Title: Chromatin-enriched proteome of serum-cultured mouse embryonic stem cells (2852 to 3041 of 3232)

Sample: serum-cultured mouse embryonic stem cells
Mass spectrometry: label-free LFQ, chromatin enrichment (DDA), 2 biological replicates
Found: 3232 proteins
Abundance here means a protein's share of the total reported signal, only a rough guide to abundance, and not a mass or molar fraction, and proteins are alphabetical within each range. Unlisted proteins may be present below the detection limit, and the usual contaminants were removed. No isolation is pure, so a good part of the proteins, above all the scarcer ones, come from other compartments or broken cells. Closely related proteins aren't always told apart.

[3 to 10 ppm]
{"gene": "Actr2", "protein name": "Actin-related protein 2", "usual location": "cytoplasm and cytoskeleton"}
{"gene": "Adat3", "protein name": "Probable inactive tRNA-specific adenosine deaminase-like protein 3", "usual location": ""}
{"gene": "Ado", "protein name": "2-aminoethanethiol dioxygenase", "usual location": ""}
{"gene": "Ak1", "protein name": "Adenylate kinase isoenzyme 1", "usual location": "cytoplasm"}
{"gene": "Aplf", "protein name": "Aprataxin and PNK-like factor", "usual location": "nucleus and chromosome"}
{"gene": "Arhgap32", "protein name": "Rho GTPase-activating protein 32", "usual location": "postsynaptic density and cell projection"}
{"gene": "Arl6ip4", "protein name": "ADP-ribosylation factor-like protein 6-interacting protein 4", "usual location": "nucleus and nucleolus"}
{"gene": "Arl6ip6", "protein name": "ADP-ribosylation factor-like protein 6-interacting protein 6", "usual location": "nucleus"}
{"gene": "Arpc1b", "protein name": "Actin-related protein 2/3 complex subunit 1B", "usual location": "cytoplasm and cytoskeleton"}
{"gene": "Arpc3", "protein name": "Actin-related protein 2/3 complex subunit 3", "usual location": "cytoplasm and cytoskeleton"}
{"gene": "Ate1", "protein name": "Arginyl-tRNA--protein transferase 1", "usual location": "nucleus and cytoplasm"}
{"gene": "Atp6v1a", "protein name": "V-type proton ATPase catalytic subunit A", "usual location": "cytoplasm and cytosol"}
{"gene": "Atp6v1g1", "protein name": "V-type proton ATPase subunit G 1", "usual location": "apical cell membrane"}
{"gene": "Atxn2", "protein name": "Ataxin-2", "usual location": "cytoplasm"}
{"gene": "Bag5", "protein name": "BAG family molecular chaperone regulator 5", "usual location": ""}
{"gene": "C1d", "protein name": "Nuclear nucleic acid-binding protein C1D", "usual location": "nucleus and cytoplasm"}
{"gene": "Calcoco1", "protein name": "Calcium-binding and coiled-coil domain-containing protein 1", "usual location": "cytoplasm and nucleus"}
{"gene": "Capn1", "protein name": "Calpain-1 catalytic subunit", "usual location": "cytoplasm and cell membrane"}
{"gene": "Carhsp1", "protein name": "Calcium-regulated heat stable protein 1", "usual location": "cytoplasm and p-body"}
{"gene": "Ccdc9", "protein name": "Coiled-coil domain-containing protein 9", "usual location": ""}
{"gene": "Cd2ap", "protein name": "CD2-associated protein", "usual location": "cytoplasm and cytoskeleton"}
{"gene": "Cdc123", "protein name": "Translation initiation factor eIF2 assembly protein", "usual location": "cytoplasm"}
{"gene": "Cenpi", "protein name": "Centromere protein I", "usual location": "nucleus and chromosome"}
{"gene": "Cep120", "protein name": "Centrosomal protein of 120 kDa", "usual location": "cytoplasm and cytoskeleton"}
{"gene": "Cog1", "protein name": "Conserved oligomeric Golgi complex subunit 1", "usual location": "Golgi"}
{"gene": "Col4a1", "protein name": "Collagen alpha-1(IV) chain", "usual location": "secreted and extracellular space"}
{"gene": "Cry1", "protein name": "Cryptochrome-1", "usual location": "cytoplasm and nucleus"}
{"gene": "Cul7", "protein name": "Cullin-7", "usual location": "cytoplasm and cytoskeleton"}
{"gene": "Czib", "protein name": "CXXC motif containing zinc binding protein", "usual location": ""}
{"gene": "Dab2ip", "protein name": "Disabled homolog 2-interacting protein", "usual location": "cytoplasm and cell membrane"}
{"gene": "Dcaf4", "protein name": "DDB1- and CUL4-associated factor 4", "usual location": ""}
{"gene": "Ddx3y", "protein name": "ATP-dependent RNA helicase DDX3Y", "usual location": "cytoplasm and nucleus"}
{"gene": "Dgcr6", "protein name": "Protein DGCR6", "usual location": ""}
{"gene": "Diaph3", "protein name": "Protein diaphanous homolog 3", "usual location": "cytoplasm and nucleus"}
{"gene": "Dlat", "protein name": "Dihydrolipoyllysine-residue acetyltransferase component of pyruvate dehydrogenase complex, mitochondrial", "usual location": "mitochondrion"}
{"gene": "Dlg1", "protein name": "Disks large homolog 1", "usual location": "cell membrane and basolateral cell membrane"}
{"gene": "Dmd", "protein name": "Dystrophin", "usual location": "cell membrane and sarcolemma"}
{"gene": "Dmtn", "protein name": "Dematin", "usual location": "cytoplasm and cytosol"}
{"gene": "Dnajb12", "protein name": "DnaJ homolog subfamily B member 12", "usual location": "endoplasmic reticulum and nucleus"}
{"gene": "DSCC1", "protein name": "Sister chromatid cohesion protein DCC1", "usual location": "nucleus"}
{"gene": "Dusp3", "protein name": "Dual specificity protein phosphatase 3", "usual location": "nucleus and cytoplasm"}
{"gene": "Dync1li2", "protein name": "Cytoplasmic dynein 1 light intermediate chain 2", "usual location": "cytoplasm and cytoskeleton"}
{"gene": "E2f4", "protein name": "Transcription factor E2F4", "usual location": "nucleus"}
{"gene": "Eif1ad", "protein name": "Probable RNA-binding protein EIF1AD", "usual location": "nucleus"}
{"gene": "Eif2b5", "protein name": "Translation initiation factor eIF2B subunit epsilon", "usual location": "cytoplasm and cytosol"}
{"gene": "Eif3j1/Eif3j2", "protein name": "Eukaryotic translation initiation factor 3 subunit J-A", "usual location": "cytoplasm"}
{"gene": "Eif4enif1", "protein name": "Eukaryotic translation initiation factor 4E transporter", "usual location": "cytoplasm and nucleus"}
{"gene": "Eml4", "protein name": "Echinoderm microtubule-associated protein-like 4", "usual location": "cytoplasm and cytoskeleton"}
{"gene": "Epha2", "protein name": "Ephrin type-A receptor 2", "usual location": "cell membrane and cell projection"}
{"gene": "Fbxo11", "protein name": "F-box only protein 11", "usual location": "nucleus and chromosome"}
{"gene": "Fh", "protein name": "Fumarate hydratase, mitochondrial", "usual location": "mitochondrion and cytoplasm"}
{"gene": "Fhl1", "protein name": "Four and a half LIM domains protein 1", "usual location": "cytoplasm and nucleus"}
{"gene": "Fis1", "protein name": "Mitochondrial fission 1 protein", "usual location": "mitochondrion and peroxisome"}
{"gene": "Fn3krp", "protein name": "Ketosamine-3-kinase", "usual location": ""}
{"gene": "Gab1", "protein name": "GRB2-associated-binding protein 1", "usual location": ""}
{"gene": "Ganab", "protein name": "Neutral alpha-glucosidase AB", "usual location": "endoplasmic reticulum and Golgi"}
{"gene": "Gbx2", "protein name": "Homeobox protein GBX-2", "usual location": "nucleus"}
{"gene": "Gclc", "protein name": "Glutamate--cysteine ligase catalytic subunit", "usual location": ""}
{"gene": "Gid8", "protein name": "Glucose-induced degradation protein 8 homolog", "usual location": "cytoplasm and nucleus"}
{"gene": "Gm2004", "protein name": "Predicted gene 14419", "usual location": ""}
{"gene": "Gmcl1", "protein name": "Germ cell-less protein-like 1", "usual location": "nucleus"}
{"gene": "Gps2", "protein name": "G protein pathway suppressor 2", "usual location": "nucleus and mitochondrion"}
{"gene": "Gramd4", "protein name": "GRAM domain-containing protein 4", "usual location": "mitochondrion and endoplasmic reticulum"}
{"gene": "Gstm2", "protein name": "Glutathione S-transferase Mu 2", "usual location": "cytoplasm"}
{"gene": "Hebp1", "protein name": "Heme-binding protein 1", "usual location": "cytoplasm"}
{"gene": "Hmox2", "protein name": "Heme oxygenase 2", "usual location": "microsome membrane and endoplasmic reticulum"}
{"gene": "Hook1", "protein name": "Protein Hook homolog 1", "usual location": "cytoplasm and cytoskeleton"}
{"gene": "Hrob", "protein name": "Homologous recombination OB-fold protein", "usual location": "nucleus and chromosome"}
{"gene": "Hyou1", "protein name": "Hypoxia up-regulated protein 1", "usual location": "endoplasmic reticulum"}
{"gene": "Idh3a", "protein name": "Isocitrate dehydrogenase [NAD] subunit alpha, mitochondrial", "usual location": "mitochondrion"}
{"gene": "Idi1", "protein name": "Isopentenyl-diphosphate Delta-isomerase 1", "usual location": "peroxisome"}
{"gene": "Igf2r", "protein name": "Cation-independent mannose-6-phosphate receptor", "usual location": "Golgi and endosome membrane"}
{"gene": "Ino80d", "protein name": "INO80 complex subunit D", "usual location": "nucleus"}
{"gene": "Inppl1", "protein name": "Phosphatidylinositol 3,4,5-trisphosphate 5-phosphatase 2", "usual location": "cytoplasm and cytosol"}
{"gene": "Jpt1", "protein name": "Jupiter microtubule associated homolog 1", "usual location": "nucleus and cytoplasm"}
{"gene": "Kat2a", "protein name": "Histone acetyltransferase KAT2A", "usual location": "nucleus and chromosome"}
{"gene": "Kif13b", "protein name": "Kinesin family member 13B", "usual location": ""}
{"gene": "Klc3", "protein name": "Kinesin light chain 3", "usual location": "cytoplasm and cytoskeleton"}
{"gene": "Kmt5c", "protein name": "Histone-lysine N-methyltransferase KMT5C", "usual location": "nucleus and chromosome"}
{"gene": "Lemd2", "protein name": "LEM domain-containing protein 2", "usual location": "nucleus and cytoplasm"}
{"gene": "Lrpprc", "protein name": "Leucine-rich PPR motif-containing protein, mitochondrial", "usual location": "mitochondrion and nucleus"}
{"gene": "Ltn1", "protein name": "E3 ubiquitin-protein ligase listerin", "usual location": "cytoplasm and cytosol"}
{"gene": "Mafg", "protein name": "Transcription factor MafG", "usual location": "nucleus"}
{"gene": "Mapk14", "protein name": "Mitogen-activated protein kinase 14", "usual location": "cytoplasm and nucleus"}
{"gene": "Med22", "protein name": "Mediator of RNA polymerase II transcription subunit 22", "usual location": "nucleus"}
{"gene": "Med31", "protein name": "Mediator of RNA polymerase II transcription subunit 31", "usual location": "nucleus"}
{"gene": "Med6", "protein name": "Mediator of RNA polymerase II transcription subunit 6", "usual location": "nucleus"}
{"gene": "Mier1", "protein name": "Mesoderm induction early response protein 1", "usual location": "nucleus"}
{"gene": "Mon2", "protein name": "Protein MON2 homolog", "usual location": "early endosome membrane"}
{"gene": "Mpp1", "protein name": "55 kDa erythrocyte membrane protein", "usual location": "cell membrane and cell projection"}
{"gene": "Msi2", "protein name": "RNA-binding protein Musashi homolog 2", "usual location": "cytoplasm"}
{"gene": "Msl1", "protein name": "Male-specific lethal 1 homolog", "usual location": "nucleus and nucleoplasm"}
{"gene": "Nefh", "protein name": "Neurofilament heavy polypeptide", "usual location": "cytoplasm and cytoskeleton"}
{"gene": "Npepl1", "protein name": "Probable aminopeptidase NPEPL1", "usual location": ""}
{"gene": "Nsdhl", "protein name": "Sterol-4-alpha-carboxylate 3-dehydrogenase, decarboxylating", "usual location": "endoplasmic reticulum and lipid droplet"}
{"gene": "Nuf2", "protein name": "Kinetochore protein Nuf2", "usual location": "nucleus and chromosome"}
{"gene": "Ogfr", "protein name": "Opioid growth factor receptor", "usual location": "cytoplasm and nucleus"}
{"gene": "Pagr1a", "protein name": "PAXIP1-associated glutamate-rich protein 1A", "usual location": "nucleus"}
{"gene": "Pbx2", "protein name": "Pre-B-cell leukemia transcription factor 2", "usual location": "nucleus"}
{"gene": "Pdcd7", "protein name": "Programmed cell death protein 7", "usual location": "nucleus"}
{"gene": "Pdhb", "protein name": "Pyruvate dehydrogenase E1 component subunit beta, mitochondrial", "usual location": "mitochondrion"}
{"gene": "Pitpna", "protein name": "Phosphatidylinositol transfer protein alpha isoform", "usual location": "cytoplasm and nucleus"}
{"gene": "Pkp2", "protein name": "Plakophilin-2", "usual location": "nucleus and cell junction"}
{"gene": "Pla2g6", "protein name": "85/88 kDa calcium-independent phospholipase A2", "usual location": "cytoplasm and cell membrane"}
{"gene": "Plcg2", "protein name": "1-phosphatidylinositol 4,5-bisphosphate phosphodiesterase gamma-2", "usual location": "membrane raft"}
{"gene": "Pole3", "protein name": "DNA polymerase epsilon subunit 3", "usual location": "nucleus"}
{"gene": "Polr2i", "protein name": "DNA-directed RNA polymerase II subunit RPB9", "usual location": "nucleus and nucleolus"}
{"gene": "Pop4", "protein name": "Ribonuclease P protein subunit p29", "usual location": "nucleus and nucleolus"}
{"gene": "Por", "protein name": "NADPH--cytochrome P450 reductase", "usual location": "endoplasmic reticulum"}
{"gene": "Ppcs", "protein name": "Phosphopantothenate--cysteine ligase", "usual location": ""}
{"gene": "Ppp5c", "protein name": "Serine/threonine-protein phosphatase 5", "usual location": "nucleus and cytoplasm"}
{"gene": "Prdm5", "protein name": "PR domain zinc finger protein 5", "usual location": "nucleus"}
{"gene": "Prorsd1", "protein name": "Prolyl-tRNA synthetase associated domain-containing protein 1", "usual location": ""}
{"gene": "Pycr2", "protein name": "Pyrroline-5-carboxylate reductase 2", "usual location": "cytoplasm and mitochondrion"}
{"gene": "Pym1", "protein name": "Partner of Y14 and mago", "usual location": "cytoplasm and nucleus"}
{"gene": "Rab14", "protein name": "Ras-related protein Rab-14", "usual location": "recycling endosome and early endosome membrane"}
{"gene": "Rab1b", "protein name": "Ras-related protein Rab-1B", "usual location": "cytoplasm and membrane"}
{"gene": "Rab5a", "protein name": "Ras-related protein Rab-5A", "usual location": "cell membrane and early endosome membrane"}
{"gene": "Rab6a/Rab6b", "protein name": "Ras-related protein Rab-6A", "usual location": "Golgi and cytoplasmic vesicle"}
{"gene": "Ric8a", "protein name": "Chaperone Ric-8A", "usual location": "cytoplasm and cell cortex"}
{"gene": "Rida", "protein name": "2-iminobutanoate/2-iminopropanoate deaminase", "usual location": "cytoplasm and nucleus"}
{"gene": "Rnf126", "protein name": "E3 ubiquitin-protein ligase RNF126", "usual location": "cytoplasm and nucleus"}
{"gene": "Rnf216", "protein name": "E3 ubiquitin-protein ligase RNF216", "usual location": "cytoplasm and cytoplasmic vesicle"}
{"gene": "Rnf7", "protein name": "RING-box protein 2", "usual location": "cytoplasm and nucleus"}
{"gene": "Rpap1", "protein name": "RNA polymerase II-associated protein 1", "usual location": "nucleus"}
{"gene": "Rpl38", "protein name": "Large ribosomal subunit protein eL38", "usual location": "cytoplasm"}
{"gene": "Rpp40", "protein name": "Ribonuclease P protein subunit p40", "usual location": "nucleus and nucleolus"}
{"gene": "Rtel1", "protein name": "Regulator of telomere elongation helicase 1", "usual location": "nucleus"}
{"gene": "S100a6", "protein name": "Protein S100-A6", "usual location": "nucleus and cytoplasm"}
{"gene": "Sall2", "protein name": "Sal-like protein 2", "usual location": "nucleus"}
{"gene": "Satb1", "protein name": "DNA-binding protein SATB1", "usual location": "nucleus and pml body"}
{"gene": "Sec16a", "protein name": "Protein transport protein Sec16A", "usual location": "endoplasmic reticulum and Golgi"}
{"gene": "Sec23a", "protein name": "Protein transport protein Sec23A", "usual location": "cytoplasmic vesicle and copii-coated vesicle membrane"}
{"gene": "Setd1b", "protein name": "Histone-lysine N-methyltransferase SETD1B", "usual location": "nucleus and chromosome"}
{"gene": "Shc1", "protein name": "SHC-transforming protein 1", "usual location": "cytoplasm and cell junction"}
{"gene": "Simc1", "protein name": "SUMO-interacting motif-containing protein 1", "usual location": "nucleus and pml body"}
{"gene": "Sirt6", "protein name": "NAD-dependent protein deacylase sirtuin-6", "usual location": "nucleus and chromosome"}
{"gene": "Slc25a20", "protein name": "Mitochondrial carnitine/acylcarnitine carrier protein", "usual location": "mitochondrion"}
{"gene": "Smad1/Smad5", "protein name": "Mothers against decapentaplegic homolog 1", "usual location": "cytoplasm and nucleus"}
{"gene": "Smad4", "protein name": "Mothers against decapentaplegic homolog 4", "usual location": "cytoplasm and nucleus"}
{"gene": "Sorbs1", "protein name": "Sorbin and SH3 domain-containing protein 1", "usual location": "cell junction and adherens junction"}
{"gene": "Spcs1", "protein name": "Signal peptidase complex subunit 1", "usual location": "endoplasmic reticulum"}
{"gene": "Sra1", "protein name": "Steroid receptor RNA activator 1", "usual location": "nucleus and cytoplasm"}
{"gene": "Srp14", "protein name": "Signal recognition particle 14 kDa protein", "usual location": "cytoplasm"}
{"gene": "Stag3", "protein name": "Cohesin subunit SA-3", "usual location": "nucleus and chromosome"}
{"gene": "Stau1", "protein name": "Double-stranded RNA-binding protein Staufen homolog 1", "usual location": "cytoplasm and rough endoplasmic reticulum"}
{"gene": "Strn4", "protein name": "Striatin-4", "usual location": "cytoplasm and membrane"}
{"gene": "Sucla2", "protein name": "Succinate--CoA ligase [ADP-forming] subunit beta, mitochondrial", "usual location": "mitochondrion"}
{"gene": "Suclg1", "protein name": "Succinate--CoA ligase [ADP/GDP-forming] subunit alpha, mitochondrial", "usual location": "mitochondrion"}
{"gene": "Supt7l", "protein name": "STAGA complex 65 subunit gamma", "usual location": "nucleus"}
{"gene": "Syk", "protein name": "Tyrosine-protein kinase SYK", "usual location": "cell membrane and cytoplasm"}
{"gene": "Tada1", "protein name": "Transcriptional adapter 1", "usual location": "nucleus"}
{"gene": "Tarbp1", "protein name": "tRNA (guanosine(18)-2'-O)-methyltransferase TARBP1", "usual location": ""}
{"gene": "Tcf12", "protein name": "Transcription factor 12", "usual location": "nucleus"}
{"gene": "Tes", "protein name": "Testin", "usual location": "cytoplasm and cell junction"}
{"gene": "Tkfc", "protein name": "Triokinase/FMN cyclase", "usual location": ""}
{"gene": "Tppp3", "protein name": "Tubulin polymerization-promoting protein family member 3", "usual location": "cytoplasm and cytoskeleton"}
{"gene": "Trim41", "protein name": "E3 ubiquitin-protein ligase TRIM41", "usual location": "cytoplasm and nucleus"}
{"gene": "Tspyl1", "protein name": "Testis-specific Y-encoded-like protein 1", "usual location": "nucleus and nucleolus"}
{"gene": "Ttc33", "protein name": "Tetratricopeptide repeat protein 33", "usual location": ""}
{"gene": "Tut4", "protein name": "Terminal uridylyltransferase 4", "usual location": "nucleus and cytoplasm"}
{"gene": "Ubap2", "protein name": "Ubiquitin-associated protein 2", "usual location": "nucleus and chromosome"}
{"gene": "Ube2t", "protein name": "Ubiquitin-conjugating enzyme E2 T", "usual location": "nucleus"}
{"gene": "Ulk1", "protein name": "Serine/threonine-protein kinase ULK1", "usual location": "cytoplasm and cytosol"}
{"gene": "Unc119b", "protein name": "Protein unc-119 homolog B", "usual location": "cell projection and cilium"}
{"gene": "Usf2", "protein name": "Upstream stimulatory factor 2", "usual location": "nucleus"}
{"gene": "Usp1", "protein name": "Ubiquitin carboxyl-terminal hydrolase 1", "usual location": "nucleus"}
{"gene": "Usp22", "protein name": "Ubiquitin carboxyl-terminal hydrolase 22", "usual location": "nucleus and cytoplasm"}
{"gene": "Usp24", "protein name": "Ubiquitin carboxyl-terminal hydrolase 24", "usual location": ""}
{"gene": "Vps35l", "protein name": "VPS35 endosomal protein-sorting factor-like", "usual location": "membrane and endosome"}
{"gene": "Wrn", "protein name": "Bifunctional 3'-5' exonuclease/ATP-dependent helicase WRN", "usual location": "nucleus and nucleolus"}
{"gene": "Yif1b", "protein name": "Protein YIF1B", "usual location": "endoplasmic reticulum and Golgi"}
{"gene": "Ythdf3", "protein name": "YTH domain-containing family protein 3", "usual location": "cytoplasm and cytosol"}
{"gene": "Zbtb14", "protein name": "Zinc finger and BTB domain-containing protein 14", "usual location": "nucleus"}
{"gene": "Zbtb2", "protein name": "Zinc finger and BTB domain containing 2", "usual location": ""}
{"gene": "Zbtb34", "protein name": "Zinc finger and BTB domain containing 34", "usual location": ""}
{"gene": "Zbtb48", "protein name": "Zinc finger and BTB domain-containing protein 48", "usual location": "nucleus and chromosome"}
{"gene": "Zdhhc6", "protein name": "Palmitoyltransferase ZDHHC6", "usual location": "endoplasmic reticulum"}
{"gene": "Zfp266", "protein name": "Zinc finger protein 266", "usual location": ""}
{"gene": "Zfp345", "protein name": "Zinc finger protein 345", "usual location": ""}
{"gene": "Zfp60", "protein name": "Zinc finger protein 60", "usual location": "nucleus"}
{"gene": "Zfp869", "protein name": "Zinc finger protein 869", "usual location": ""}
{"gene": "Zfp961", "protein name": "Zinc finger protein 961", "usual location": ""}
{"gene": "Zkscan3", "protein name": "Zinc finger protein with KRAB and SCAN domains 3", "usual location": "nucleus and cytoplasm"}
{"gene": "Znf431", "protein name": "Zinc finger protein 431", "usual location": "nucleus"}
{"gene": "Znf496", "protein name": "Zinc finger protein 496", "usual location": "nucleus"}
{"gene": "Znf511", "protein name": "Zinc finger protein 511", "usual location": "nucleus"}
{"gene": "Zscan26", "protein name": "Zinc finger and SCAN domain-containing protein 26", "usual location": "nucleus"}
{"gene": "Zwilch", "protein name": "Protein zwilch homolog", "usual location": "chromosome and centromere"}
{"gene": "Zyx", "protein name": "Zyxin", "usual location": "cytoplasm and cytoskeleton"}